# Newly synthesized secreted proteins from mouse prostate organoids carrying an inducible ERG construct, without induction

The mouse prostate organoids used here carry a doxycycline-inducible vector for ERG, an ETS-family transcription factor that is overexpressed in many human prostate cancers through the TMPRSS2-ERG gene fusion. Without doxycycline the transgene should stay off. Proteins made by the organoids were labelled with the methionine analogue azidohomoalanine and captured from the conditioned medium by click chemistry.

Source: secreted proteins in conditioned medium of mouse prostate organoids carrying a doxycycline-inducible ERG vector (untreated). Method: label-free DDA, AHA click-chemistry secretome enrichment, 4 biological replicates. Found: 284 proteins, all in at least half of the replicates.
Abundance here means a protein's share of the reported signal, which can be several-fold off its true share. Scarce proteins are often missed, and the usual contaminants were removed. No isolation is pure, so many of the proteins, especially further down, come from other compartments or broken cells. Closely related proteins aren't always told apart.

Cdh1 (Cadherin-1): 22%, annotated in: cell junction and adherens junction; Cpe (Carboxypeptidase E): 9.1%, annotated in: cytoplasmic vesicle and secretory vesicle; Clstn1 (Calsyntenin-1): 5.4%, annotated in: postsynaptic cell membrane and endoplasmic reticulum; Mmp7 (Matrilysin): 5.2%, annotated in: secreted and extracellular space; Timp2 (Metalloproteinase inhibitor 2): 4.2%, annotated in: secreted; Nucb1 (Nucleobindin-1): 3.9%, annotated in: Golgi and cytoplasm; Msln (Mesothelin): 3.5%, annotated in: cell membrane and Golgi; Ppbp (Chemokine subfamily B Cys-X-Cys): 3.1%; B2m (Beta-2-microglobulin): 2.7%, annotated in: secreted; C3 (Complement C3): 2.4%, annotated in: secreted and cell surface; App (Amyloid-beta precursor protein): 1.7%, annotated in: cell membrane and membrane; Dag1 (Dystroglycan 1): 1.6%, annotated in: secreted and extracellular space; Igfbp3 (Insulin-like growth factor-binding protein 3): 1.6%, annotated in: secreted; Lamc2 (Laminin subunit gamma-2): 1.6%, annotated in: secreted and extracellular space; Fn1 (Fibronectin): 1.2%, annotated in: secreted and extracellular space; Calcb (Calcitonin gene-related peptide 2): 1.2%, annotated in: secreted.
Psap (Prosaposin): 1.2%, annotated in: secreted and lysosome; Sdf4 (45 kDa calcium-binding protein): 1%, annotated in: Golgi; Ccn2 (CCN family member 2): 0.94%, annotated in: secreted and extracellular space; Serpine2 (Glia-derived nexin): 0.9%, annotated in: secreted and extracellular space; Clu (Clusterin): 0.88%, annotated in: secreted and nucleus; Thbs1 (Thrombospondin-1): 0.86%, annotated in: secreted and cell surface; Mmp14 (Matrix metalloproteinase-14): 0.86%, annotated in: cell membrane and melanosome; Lama3 (Laminin subunit alpha-3): 0.78%, annotated in: secreted and extracellular space; Plau (Urokinase-type plasminogen activator): 0.75%, annotated in: secreted; Lamb3 (Laminin subunit beta-3): 0.74%, annotated in: secreted and extracellular space; Clca1 (Calcium-activated chloride channel regulator 1): 0.7%, annotated in: secreted and extracellular space; Nid1 (Nidogen-1): 0.67%, annotated in: secreted and extracellular space; Ecm1 (Extracellular matrix protein 1): 0.66%; Grn (Progranulin): 0.64%, annotated in: secreted and lysosome; Aplp2 (Amyloid beta precursor like protein 2): 0.64%, annotated in: cell membrane and nucleus; Mfge8 (Lactadherin): 0.63%, annotated in: membrane and secreted.
Lama1 (Laminin subunit alpha-1): 0.61%, annotated in: secreted and extracellular space; Cp (Ceruloplasmin): 0.6%, annotated in: secreted; Serpine1 (Plasminogen activator inhibitor 1): 0.57%, annotated in: secreted; Hspg2 (Basement membrane-specific heparan sulfate proteoglycan core protein): 0.55%; Papln (Papilin): 0.52%, annotated in: secreted; Hgfac (Hepatocyte growth factor activator serine protease): 0.51%, annotated in: secreted; Efemp1 (EGF-containing fibulin-like extracellular matrix protein 1): 0.46%, annotated in: secreted and extracellular space; Fat1 (FAT atypical cadherin 1): 0.4%; Cst3 (Cystatin-C): 0.38%, annotated in: secreted; Ptprf (Receptor-type tyrosine-protein phosphatase F): 0.34%, annotated in: membrane; Vegfa (Vascular endothelial growth factor A, long form): 0.33%, annotated in: cytoplasm and nucleus; Prss22 (Brain-specific serine protease 4): 0.31%; Nucb2 (Nucleobindin-2): 0.31%, annotated in: cytoplasm and perikaryon; Ltbp1 (Latent-transforming growth factor beta-binding protein 1): 0.3%, annotated in: secreted and extracellular space; Ctsd (Cathepsin D): 0.26%, annotated in: lysosome and melanosome; Tinagl1 (Tubulointerstitial nephritis antigen-like): 0.25%, annotated in: secreted.
Hs6st1 (Heparan-sulfate 6-O-sulfotransferase 1): 0.24%, annotated in: membrane; H2-D1/H2-L (H-2 class I histocompatibility antigen, D-B alpha chain): 0.24%, annotated in: membrane; Pglyrp1 (Peptidoglycan recognition protein 1): 0.24%, annotated in: cytoplasm and secreted; Psapl1 (Proactivator polypeptide-like 1): 0.23%, annotated in: secreted; Ltbp4 (Latent-transforming growth factor beta-binding protein 4): 0.22%, annotated in: secreted and extracellular space; Lsr (Lipolysis-stimulated lipoprotein receptor): 0.22%, annotated in: cell membrane and cell junction; Pcolce (Procollagen C-endopeptidase enhancer 1): 0.22%, annotated in: secreted; Ctsl (Procathepsin L): 0.2%, annotated in: lysosome and apical cell membrane; Pam (Peptidyl-glycine alpha-amidating monooxygenase): 0.2%, annotated in: cytoplasmic vesicle and secretory vesicle membrane; Cdh13 (Cadherin-13): 0.19%, annotated in: cell membrane and cytoplasm; Actb/Actg1 (Actin, cytoplasmic 1): 0.19%, annotated in: cytoplasm and cytoskeleton; Dsp (Desmoplakin): 0.19%, annotated in: cell junction and desmosome; Itm2b (Integral membrane protein 2B): 0.18%, annotated in: Golgi and cell membrane; Galnt6 (Polypeptide N-acetylgalactosaminyltransferase 6): 0.18%, annotated in: Golgi; Lama5 (Laminin subunit alpha-5): 0.17%, annotated in: secreted and extracellular space; Ldlr (Low-density lipoprotein receptor): 0.17%, annotated in: cell membrane and membrane.
Inhba (Inhibin beta A chain): 0.17%, annotated in: secreted; Plaur (Urokinase plasminogen activator surface receptor): 0.17%, annotated in: cell membrane and secreted; F11r (Junctional adhesion molecule A): 0.17%, annotated in: cell junction and tight junction; Igfbp7 (Insulin-like growth factor-binding protein 7): 0.17%, annotated in: secreted; Tcn2 (Transcobalamin-2): 0.16%, annotated in: secreted; Plod1 (Procollagen-lysine,2-oxoglutarate 5-dioxygenase 1): 0.15%, annotated in: rough endoplasmic reticulum membrane; H2-K1/H2-D1 (H-2 class I histocompatibility antigen, K-B alpha chain): 0.14%, annotated in: membrane; Tnfrsf23 (Tumor necrosis factor receptor superfamily member 23): 0.14%, annotated in: cell membrane; Cx3cl1 (Fractalkine): 0.13%, annotated in: cell membrane and secreted; Mmp15 (Matrix metalloproteinase-15): 0.13%, annotated in: membrane; Lamb1 (Laminin subunit beta-1): 0.13%, annotated in: secreted and extracellular space; P4hb (Protein disulfide-isomerase): 0.12%, annotated in: endoplasmic reticulum and melanosome; Neo1 (Neogenin): 0.11%, annotated in: cell membrane; Hspa5 (Endoplasmic reticulum chaperone BiP): 0.11%, annotated in: endoplasmic reticulum and melanosome; Ctsb (Cathepsin B): 0.11%, annotated in: lysosome and melanosome; Hist1h2bp/H2bc12/H2bc4/… (Histone H2B type 1-P): 0.11%, annotated in: nucleus and chromosome.
Adam10 (Disintegrin and metalloproteinase domain-containing protein 10): 0.11%, annotated in: cell membrane and Golgi; Cat (Catalase): 0.11%, annotated in: peroxisome; Rnase4 (Ribonuclease 4): 0.11%, annotated in: secreted; Cxcl1 (Growth-regulated alpha protein): 0.11%, annotated in: secreted; Lamc1 (Laminin subunit gamma-1): 0.11%, annotated in: secreted and extracellular space; Sema3c (Semaphorin-3C): 0.11%, annotated in: secreted; Efna1 (Ephrin-A1): 0.1%, annotated in: cell membrane and secreted; Adam8 (Disintegrin and metalloproteinase domain-containing protein 8): 0.094%, annotated in: membrane; St14 (Suppressor of tumorigenicity 14 protein homolog): 0.091%, annotated in: membrane; Lypd3 (Ly6/PLAUR domain-containing protein 3): 0.088%, annotated in: cell membrane; Qsox1 (Sulfhydryl oxidase 1): 0.081%, annotated in: Golgi and secreted; Adamts1 (A disintegrin and metalloproteinase with thrombospondin motifs 1): 0.081%, annotated in: secreted and extracellular space; Npnt (Nephronectin): 0.076%, annotated in: secreted and extracellular space; Alcam (CD166 antigen): 0.076%, annotated in: cell membrane and cell projection; B4galt1 (Beta-1,4-galactosyltransferase 1): 0.075%, annotated in: Golgi and cell membrane; Dnajb11 (DnaJ homolog subfamily B member 11): 0.074%, annotated in: endoplasmic reticulum.
Rspo1 (R-spondin-1): 0.073%, seen in 3 of 4, annotated in: secreted and nucleus; Pxdn (Peroxidasin homolog): 0.071%, annotated in: secreted and extracellular space; Prss27 (Serine protease 27): 0.069%, annotated in: secreted; Jup (Junction plakoglobin): 0.068%, annotated in: cell junction and adherens junction; Cxcl15 (C-X-C motif chemokine 15): 0.064%, annotated in: secreted; Aldoa (Fructose-bisphosphate aldolase A): 0.063%, annotated in: cytoplasm and myofibril; Galnt2 (Polypeptide N-acetylgalactosaminyltransferase 2): 0.062%, annotated in: Golgi and secreted; Kiaa0319l (Dyslexia-associated protein KIAA0319-like protein): 0.062%, annotated in: cytoplasmic granule membrane and Golgi; Prnp (Major prion protein): 0.058%, annotated in: cell membrane and Golgi; Ptgfrn (Prostaglandin F2 receptor negative regulator): 0.053%, annotated in: endoplasmic reticulum and Golgi; Wnt4 (Protein Wnt-4): 0.053%, annotated in: secreted and extracellular space; Fgfbp1 (Fibroblast growth factor-binding protein 1): 0.053%, annotated in: secreted and extracellular space; Psmb1 (Proteasome subunit beta type-1): 0.053%, annotated in: cytoplasm and nucleus; Wfdc2 (WAP four-disulfide core domain protein 2): 0.053%, annotated in: secreted; Jag1 (Protein jagged-1): 0.052%, annotated in: membrane and cell membrane; Ccl20 (C-C motif chemokine 20): 0.05%, annotated in: secreted.
Crim1 (Cysteine-rich motor neuron 1 protein): 0.049%, annotated in: membrane; Ang (Angiogenin): 0.044%, annotated in: secreted and nucleus; Sdcbp (Syntenin-1): 0.044%, annotated in: cell junction and focal adhesion; Gdf15 (Growth/differentiation factor 15): 0.043%, annotated in: secreted; Gpc4 (Glypican-4): 0.042%, annotated in: cell membrane and secreted; Areg (Amphiregulin): 0.041%, annotated in: membrane; Ctsh (Pro-cathepsin H): 0.039%, annotated in: lysosome; Lgals3bp (Galectin-3-binding protein): 0.039%, annotated in: secreted and extracellular space; Axl (Tyrosine-protein kinase receptor UFO): 0.039%, annotated in: cell membrane; Epcam (Epithelial cell adhesion molecule): 0.038%, annotated in: lateral cell membrane and cell junction; Bmp3 (Bone morphogenetic protein 3): 0.038%, annotated in: secreted; Col4a1 (Collagen alpha-1(IV) chain): 0.037%, annotated in: secreted and extracellular space; Ctsc (Dipeptidyl peptidase 1): 0.036%, annotated in: lysosome; Metrnl (Meteorin-like protein): 0.035%, annotated in: secreted; Plod2 (Procollagen-lysine,2-oxoglutarate 5-dioxygenase 2): 0.033%, annotated in: rough endoplasmic reticulum membrane; Adm2 (Protein ADM2): 0.031%, annotated in: secreted.
Ltbp3 (Latent-transforming growth factor beta-binding protein 3): 0.03%, annotated in: secreted and extracellular space; Tnfrsf21 (Tumor necrosis factor receptor superfamily member 21): 0.03%, annotated in: cell membrane; Lfng (Beta-1,3-N-acetylglucosaminyltransferase lunatic fringe): 0.029%, annotated in: Golgi; Spink5 (Serine peptidase inhibitor, Kazal type 5): 0.029%; Asah1 (Acid ceramidase): 0.028%, annotated in: lysosome and secreted; Ptprs (Receptor-type tyrosine-protein phosphatase S): 0.027%, annotated in: cell membrane and cell projection; Gapdh (Glyceraldehyde-3-phosphate dehydrogenase): 0.027%, annotated in: cytoplasm and cytosol; Gcnt2 (Glucosaminyl (N-acetyl) transferase 2 (I blood group)): 0.026%; Uxs1 (UDP-glucuronic acid decarboxylase 1): 0.026%, annotated in: Golgi; Col18a1 (Collagen alpha-1(XVIII) chain): 0.026%, annotated in: secreted and extracellular space; Sema3f (Semaphorin-3F): 0.025%, annotated in: secreted; Pdia3 (Protein disulfide-isomerase A3): 0.025%, annotated in: endoplasmic reticulum and melanosome; Met (Hepatocyte growth factor receptor): 0.024%, annotated in: membrane; Slpi (Antileukoproteinase): 0.024%, annotated in: secreted; Efnb1 (Ephrin-B1): 0.024%, seen in 3 of 4, annotated in: cell membrane and membrane raft; Sema4a (Semaphorin-4A): 0.024%, annotated in: cell membrane.
Cxcl10 (C-X-C motif chemokine 10): 0.023%, annotated in: secreted; Sfn (14-3-3 protein sigma): 0.023%, annotated in: cytoplasm and nucleus; Pdia4 (Protein disulfide-isomerase A4): 0.023%, annotated in: endoplasmic reticulum and melanosome; Sulf2 (Extracellular sulfatase Sulf-2): 0.022%, annotated in: endoplasmic reticulum and Golgi; Pkm (Pyruvate kinase PKM): 0.021%, annotated in: cytoplasm and nucleus; Cd44 (CD44 antigen): 0.02%, annotated in: cell membrane and cell projection; Dnajb9 (DnaJ homolog subfamily B member 9): 0.02%, annotated in: endoplasmic reticulum; Sema4b (Semaphorin-4B): 0.02%, annotated in: membrane; Notch2 (Neurogenic locus notch homolog protein 2): 0.02%, annotated in: cell membrane and nucleus; Tpi1 (Triosephosphate isomerase): 0.02%, annotated in: cytoplasm; Lbp (Lipopolysaccharide-binding protein): 0.019%, annotated in: secreted and cytoplasmic granule membrane; Sema7a (Semaphorin-7A): 0.019%, seen in 3 of 4, annotated in: cell membrane; Moxd1 (DBH-like monooxygenase protein 1): 0.019%, annotated in: endoplasmic reticulum; Fat2 (Protocadherin Fat 2): 0.018%, annotated in: cell membrane and cell junction; Tsku (Tsukushi): 0.018%, annotated in: secreted; Ctsa (Lysosomal protective protein): 0.018%, annotated in: lysosome.
Eef1a1/Eef1a2 (Elongation factor 1-alpha 1): 0.018%, annotated in: cytoplasm and nucleus; Rnaset2b/Rnaset2a (Ribonuclease T2-B): 0.018%, annotated in: secreted and lysosome; Hist1h2ap/Hist1h2ao/Hist1h2an/… (Histone H2A type 1-P): 0.017%, annotated in: nucleus and chromosome; Furin (Furin): 0.016%, annotated in: Golgi and cell membrane; Lrp1 (Prolow-density lipoprotein receptor-related protein 1): 0.016%, seen in 3 of 4, annotated in: cell membrane and membrane; Serpinb11 (Serpin B11): 0.016%, annotated in: cytoplasm; Olfml2a (Olfactomedin-like protein 2A): 0.016%, annotated in: secreted; Gsto1 (Glutathione S-transferase omega-1): 0.016%, seen in 3 of 4, annotated in: cytoplasm and cytosol; Cdh3 (Cadherin-3): 0.015%, annotated in: cell membrane; Hspa8/Hspa2 (Heat shock cognate 71 kDa protein): 0.015%, annotated in: cytoplasm and melanosome; Ereg (Proepiregulin): 0.015%, annotated in: secreted and extracellular space; Bmp1 (Bone morphogenetic protein 1): 0.015%, annotated in: Golgi and secreted; Sema3d (Semaphorin-3D): 0.015%, seen in 3 of 4, annotated in: secreted; Ddr1 (Epithelial discoidin domain-containing receptor 1): 0.014%, annotated in: cell membrane; Prdx2 (Peroxiredoxin-2): 0.014%, annotated in: cytoplasm; Hsp90b1 (Endoplasmin): 0.014%, annotated in: endoplasmic reticulum and sarcoplasmic reticulum lumen.
Galnt1 (Polypeptide N-acetylgalactosaminyltransferase 1): 0.014%, annotated in: Golgi and secreted; Ptk7 (Inactive tyrosine-protein kinase 7): 0.014%, annotated in: membrane and cell junction; Erp44 (Endoplasmic reticulum resident protein 44): 0.013%, annotated in: endoplasmic reticulum; Cpm (Carboxypeptidase M): 0.013%, annotated in: cell membrane; Dcbld2 (Discoidin, CUB and LCCL domain-containing protein 2): 0.013%, annotated in: membrane; Spint1 (Kunitz-type protease inhibitor 1): 0.013%, annotated in: secreted and cytoplasm; Adamtsl4 (ADAMTS-like protein 4): 0.012%, annotated in: secreted and extracellular space; H1-4/H1-2/H1-3/… (Histone H1.4): 0.012%, annotated in: nucleus and chromosome; Eda2r (Tumor necrosis factor receptor superfamily member 27): 0.011%, annotated in: membrane; Fbln1 (Fibulin-1): 0.011%, annotated in: secreted and extracellular space; Ppib (Peptidyl-prolyl cis-trans isomerase B): 0.011%, annotated in: endoplasmic reticulum and melanosome; Ephb3 (Ephrin type-B receptor 3): 0.011%, seen in 3 of 4, annotated in: cell membrane and cell projection; Ceacam1/Ceacam2 (Cell adhesion molecule CEACAM1): 0.011%, seen in 2 of 4, annotated in: cell membrane and lateral cell membrane; Slc39a10 (Zinc transporter ZIP10): 0.011%, annotated in: cell membrane and apical cell membrane; Plxnb2 (Plexin-B2): 0.01%, annotated in: cell membrane; Glg1 (Golgi apparatus protein 1): 0.01%, annotated in: cell membrane and Golgi.
Ggh (Gamma-glutamyl hydrolase): 0.01%, seen in 3 of 4, annotated in: secreted and extracellular space; Ntn4 (Netrin-4): 0.01%, annotated in: secreted and extracellular space; Wfdc18 (WAP four-disulfide core domain protein 18): 0.0096%, annotated in: secreted; Eno1 (Alpha-enolase): 0.0095%, seen in 3 of 4, annotated in: cytoplasm and cell membrane; Atp6ap2 (Renin receptor): 0.0095%, seen in 2 of 4, annotated in: endoplasmic reticulum and lysosome; Bhmt/Bhmt2 (Betaine--homocysteine S-methyltransferase 1): 0.0093%, annotated in: cytoplasm and cytosol; Prdx1 (Peroxiredoxin-1): 0.0092%, annotated in: cytoplasm; Ppia (Peptidyl-prolyl cis-trans isomerase A): 0.0091%, annotated in: cytoplasm and secreted; Bcam (Basal cell adhesion molecule): 0.0091%, seen in 3 of 4, annotated in: cell membrane; Epha2 (Ephrin type-A receptor 2): 0.0088%, annotated in: cell membrane and cell projection; Efnb2 (Ephrin-B2): 0.0086%, seen in 3 of 4, annotated in: cell membrane and cell junction; Twsg1 (Twisted gastrulation protein homolog 1): 0.0085%, annotated in: secreted; Nectin1 (Nectin-1): 0.0084%, annotated in: cell membrane and cell junction; Ephb6 (Ephrin type-B receptor 6): 0.0084%, annotated in: cell membrane and secreted; Lgals3 (Galectin-3): 0.0082%, annotated in: cytoplasm and nucleus; Rgmb (Repulsive guidance molecule B): 0.0077%, annotated in: cell membrane and membrane raft.
Lman2 (Vesicular integral-membrane protein VIP36): 0.0075%, seen in 3 of 4, annotated in: Golgi; Epha1 (Ephrin type-A receptor 1): 0.0075%, seen in 3 of 4, annotated in: cell membrane; Sorl1 (Sortilin-related receptor): 0.0072%, annotated in: Golgi and endosome membrane; Man2b2 (Epididymis-specific alpha-mannosidase): 0.0072%, annotated in: secreted; Tnfrsf1a (Tumor necrosis factor receptor superfamily member 1A): 0.0071%, seen in 3 of 4, annotated in: cell membrane and Golgi; Gm12888 (Predicted gene 12888): 0.0071%, seen in 3 of 4; Fuca2 (Plasma alpha-L-fucosidase): 0.007%, seen in 3 of 4, annotated in: secreted; Ccdc3 (Coiled-coil domain-containing protein 3): 0.0069%, seen in 3 of 4, annotated in: secreted; Mgp (Matrix Gla protein): 0.0067%, seen in 3 of 4, annotated in: secreted; Mgat2 (Alpha-1,6-mannosyl-glycoprotein 2-beta-N-acetylglucosaminyltransferase): 0.0061%, annotated in: Golgi; Ptprk (Receptor-type tyrosine-protein phosphatase kappa): 0.0061%, seen in 3 of 4, annotated in: membrane; Notch1 (Neurogenic locus notch homolog protein 1): 0.0059%, seen in 3 of 4, annotated in: cell membrane and late endosome membrane; Sdc4 (Syndecan-4): 0.0059%, seen in 2 of 4, annotated in: membrane and secreted; Cdcp1 (CUB domain-containing protein 1): 0.0058%, seen in 3 of 4, annotated in: cell membrane; Cachd1 (VWFA and cache domain-containing protein 1): 0.0057%, annotated in: membrane; Nog (Noggin): 0.0057%, annotated in: secreted.
Nid2 (Nidogen-2): 0.0057%, seen in 3 of 4, annotated in: secreted and extracellular space; H2-Q4 (Histocompatibility 2, Q region locus 4): 0.0055%; Fgfr2 (Receptor protein-tyrosine kinase): 0.0055%, seen in 3 of 4; Pkp1 (Plakophilin-1): 0.0054%, seen in 3 of 4, annotated in: nucleus and cytoplasm; Nectin2 (Nectin-2): 0.0054%, annotated in: cell membrane; Golim4 (Golgi integral membrane protein 4): 0.0053%, seen in 3 of 4, annotated in: Golgi and endosome membrane; Calr (Calreticulin): 0.005%, annotated in: endoplasmic reticulum and cytoplasm; Mst1 (Hepatocyte growth factor-like protein): 0.005%, seen in 2 of 4, annotated in: secreted; Stc2 (Stanniocalcin-2): 0.0047%, seen in 2 of 4, annotated in: secreted; Fcn1 (Ficolin-1): 0.0046%, seen in 2 of 4, annotated in: secreted and cell membrane; Hsp90ab1 (Heat shock protein HSP 90-beta): 0.0045%, annotated in: cytoplasm and melanosome; Col17a1 (Collagen alpha-1(XVII) chain): 0.0044%, seen in 2 of 4, annotated in: cell junction and hemidesmosome; Lman2l (VIP36-like protein): 0.0044%, seen in 2 of 4, annotated in: endoplasmic reticulum and Golgi; Cpd (Carboxypeptidase D): 0.0044%, annotated in: cell membrane; Ywhag (14-3-3 protein gamma): 0.0042%, seen in 3 of 4, annotated in: cytoplasm and cytosol; Cant1 (Soluble calcium-activated nucleotidase 1): 0.004%, annotated in: endoplasmic reticulum and Golgi.
Adam15 (Disintegrin and metalloproteinase domain-containing protein 15): 0.004%, seen in 3 of 4, annotated in: endomembrane system and cell junction; Calu (Calumenin): 0.0039%, seen in 3 of 4, annotated in: endoplasmic reticulum and Golgi; Pcsk6 (Proprotein convertase subtilisin/kexin type 6): 0.0039%, seen in 3 of 4; Pcsk9 (Proprotein convertase subtilisin/kexin type 9): 0.0037%, seen in 3 of 4, annotated in: cytoplasm and secreted; Anxa2 (Annexin A2): 0.0036%, seen in 2 of 4, annotated in: secreted and extracellular space; Cxcl16 (C-X-C motif chemokine 16): 0.0036%, seen in 2 of 4, annotated in: membrane; Oaf (Out at first protein homolog): 0.0035%, seen in 3 of 4; Anxa1 (Annexin A1): 0.0034%, seen in 2 of 4, annotated in: nucleus and cytoplasm; Txndc5 (Thioredoxin domain-containing protein 5): 0.0033%, seen in 2 of 4, annotated in: endoplasmic reticulum; Uba52/Rps27a/Ubb/… (Ubiquitin-ribosomal protein eL40 fusion protein): 0.0031%, seen in 3 of 4, annotated in: cytoplasm and nucleus; Atp6ap1 (V-type proton ATPase subunit S1): 0.0031%, seen in 3 of 4, annotated in: endoplasmic reticulum and cytoplasmic vesicle; Ppt1 (Palmitoyl-protein thioesterase 1): 0.0028%, seen in 3 of 4, annotated in: lysosome and secreted; Lamb2 (Laminin subunit beta-2): 0.0027%, seen in 2 of 4, annotated in: secreted and extracellular space; Dsg2 (Desmoglein-2): 0.0027%, seen in 2 of 4, annotated in: cell membrane and cell junction; Msn (Moesin): 0.0027%, seen in 3 of 4, annotated in: cell membrane and cytoplasm; Tmem132a (Transmembrane protein 132A): 0.0027%, seen in 2 of 4, annotated in: Golgi and endoplasmic reticulum.
Ywhaz (14-3-3 protein zeta/delta): 0.0026%, seen in 3 of 4, annotated in: cytoplasm and melanosome; L1cam (Neural cell adhesion molecule L1): 0.0025%, seen in 3 of 4, annotated in: cell membrane and cell projection; Tacstd2 (Tumor-associated calcium signal transducer 2): 0.0024%, seen in 3 of 4, annotated in: membrane; Edn1 (Endothelin-1): 0.0024%, seen in 2 of 4, annotated in: secreted; Ephb2 (Ephrin type-B receptor 2): 0.0023%, annotated in: cell membrane and cell projection; Chit1 (Chitotriosidase-1): 0.0023%, seen in 3 of 4, annotated in: secreted and lysosome; Igsf8 (Immunoglobulin superfamily member 8): 0.0023%, seen in 3 of 4, annotated in: cell membrane; Actn4/Actn1/Actn3 (Alpha-actinin-4): 0.0022%, seen in 2 of 4, annotated in: nucleus and cytoplasm; Mgat5 (Alpha-1,6-mannosylglycoprotein 6-beta-N-acetylglucosaminyltransferase A): 0.0021%, seen in 3 of 4, annotated in: Golgi and perikaryon; Ldha (L-lactate dehydrogenase A chain): 0.0021%, seen in 2 of 4, annotated in: cytoplasm; Hspa1a/Hspa1b (Heat shock 70 kDa protein 1A): 0.002%, seen in 2 of 4, annotated in: cytoplasm and nucleus; Fam3d (Protein FAM3D): 0.0019%, seen in 2 of 4, annotated in: secreted; Gpc1 (Glypican-1): 0.0019%, seen in 2 of 4, annotated in: cell membrane and endosome; Cxcl5 (C-X-C motif chemokine 5): 0.0017%, seen in 2 of 4, annotated in: secreted; Vwa1 (von Willebrand factor A domain-containing protein 1): 0.0014%, seen in 2 of 4, annotated in: secreted and extracellular space; Man2a1 (Alpha-mannosidase 2): 0.0012%, seen in 3 of 4, annotated in: Golgi.
Ahcy (Adenosylhomocysteinase): 0.0011%, seen in 2 of 4, annotated in: cytoplasm and melanosome; Bmp7 (Bone morphogenetic protein 7): 0.0011%, seen in 2 of 4, annotated in: secreted; Agrn (Agrin): 0.001%, seen in 2 of 4, annotated in: synapse and cell membrane; Pgk1 (Phosphoglycerate kinase 1): 0.00096%, seen in 2 of 4, annotated in: cytoplasm and cytosol; Fuca1 (Tissue alpha-L-fucosidase): 0.00095%, seen in 2 of 4, annotated in: lysosome; Selenop (Selenoprotein P): 0.00087%, seen in 2 of 4, annotated in: secreted; Aamdc (Mth938 domain-containing protein): 0.00084%, seen in 2 of 4, annotated in: cytoplasm; Dsg3 (Desmoglein-3): 0.0008%, seen in 2 of 4, annotated in: cell membrane and cell junction; Plxdc2 (Plexin domain-containing protein 2): 0.00072%, seen in 2 of 4, annotated in: membrane; Lcn2 (Neutrophil gelatinase-associated lipocalin): 0.00061%, seen in 2 of 4, annotated in: secreted and cytoplasmic granule lumen; Minpp1 (Multiple inositol polyphosphate phosphatase 1): 0.00061%, seen in 2 of 4, annotated in: endoplasmic reticulum and secreted; Adgrg6 (Adhesion G-protein coupled receptor G6): 0.00051%, seen in 2 of 4, annotated in: cell membrane.

The soluble E-cadherin ectodomain is by far the most abundant protein captured, ahead of carboxypeptidase E, calsyntenin-1 and matrilysin. Basement membrane components (laminins, nidogen-1, perlecan, papilin) and secreted protease regulators make up much of the rest. ER-resident proteins such as endoplasmin and Pdia3 are low and probably come from leakage or the secretory pathway.